# Small-molecule metabolites in glucose-grown Auxenochlorella protothecoides control cultures

Auxenochlorella protothecoides is a green microalga that can grow heterotrophically on glucose. It is studied for starch and oil production. Here, control cultures with no added thiamine or thiamine precursors were grown on glucose in bioreactors and sampled daily over five days. Cells were quenched in cold methanol, pelleted, freeze-dried and profiled by gas chromatography–mass spectrometry after derivatization.

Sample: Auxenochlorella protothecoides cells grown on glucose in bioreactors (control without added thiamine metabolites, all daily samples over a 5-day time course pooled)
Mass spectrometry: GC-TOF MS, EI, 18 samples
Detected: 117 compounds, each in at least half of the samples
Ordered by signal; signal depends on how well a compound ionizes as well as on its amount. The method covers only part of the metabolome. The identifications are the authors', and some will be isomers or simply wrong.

1. Glucose
2. Alanine
3. Phosphate
4. Sucrose
5. Pyruvic acid
6. Glutamine
7. Pyroglutamic acid
8. Serine
9. Lysine
10. Stearic acid
11. Threonine
12. Aspartic acid
13. Ethanolamine
14. Pyrophosphate
15. 2-Oxobutanoic acid
16. N-Methylalanine
17. Proline
18. Malic acid
19. Palmitic acid
20. Fumaric acid
21. Pelargonic acid
22. Asparagine
23. Spermidine
24. Isoleucine
25. Benzoic acid
26. Diglycerol
27. Trehalose
28. Maltose
29. Citramalic acid
30. Lactic acid
31. Homoserine
32. Lauric acid
33. trans-4-Hydroxyproline
34. Ornithine
35. Phytol
36. Phenylalanine
37. Galactinol
38. Norvaline
39. 2-Oxoglutaric acid
40. myo-Inositol
41. Glycerol 3-phosphate
42. Dehydroascorbic acid
43. Tyrosine
44. Glucose 1-phosphate
45. Leucine
46. Citric acid
47. 1,5-Anhydroglucitol
48. Valine
49. Threonic acid
50. Putrescine
51. Urea
52. alpha-Tocopherol
53. Zymosterol
54. Glycine
55. N-Acetylhexosamine
56. Glucose 6-phosphate
57. Glycolic acid
58. Arachidic acid
59. Hexose
60. Isomaltose
61. Raffinose
62. Glycerol 3-galactoside
63. N-Acetylmannosamine
64. Methionine sulfoxide
65. Citrulline
66. Fructose
67. AMP
68. Ribose
69. Glucoheptulose
70. Phosphoethanolamine
71. Succinic acid
72. Methyl galactoside
73. Inulotriose
74. Xylose
75. Adenine
76. 2-Ketoisocaproic acid
77. Tryptophan
78. Methionine
79. Capric acid
80. 3-Hydroxypropionic acid
81. Ribitol
82. Ergosterol
83. Ribose 5-phosphate
84. Orotic acid
85. Methylhexose
86. 1-Kestose
87. 3,6-Anhydrogalactose
88. Glyceric acid
89. MG 16:0
90. Xylulose
91. Pyrrole-2-carboxylic acid
92. Lyxitol
93. beta-Alanine
94. Galactonic acid
95. Myristic acid
96. N-Acetylglutamic acid
97. Erythritol
98. Lactose
99. Gluconic acid
100. Pentitol
101. 3-Phosphoglyceric acid
102. 4-Hydroxybenzoic acid
103. Oxalic acid
104. Inositol 4-phosphate
105. Maltotriose
106. Fructose 6-phosphate
107. Linoleic acid
108. Isothreonic acid
109. 2-Aminoadipic acid
110. 2-Hydroxyglutaric acid
111. Oleic acid
112. Hexose 6-phosphate
113. 4-Aminobutyric acid
114. Isoribose
115. Isocitric acid
116. Guanosine
117. Erythrono-1,4-lactone

Glucose leads the list, followed by alanine, phosphate, sucrose and pyruvic acid, as expected for cells feeding on glucose. Cells were pelleted from the quenched culture without a wash, so some of the glucose may come from residual medium rather than from inside the cells. Free amino acids such as glutamine, serine, lysine and threonine are prominent, while TCA cycle intermediates such as malic, fumaric and citric acid are present only at low levels. The replicates are repeated daily samples from only three control cultures, not independent cultures.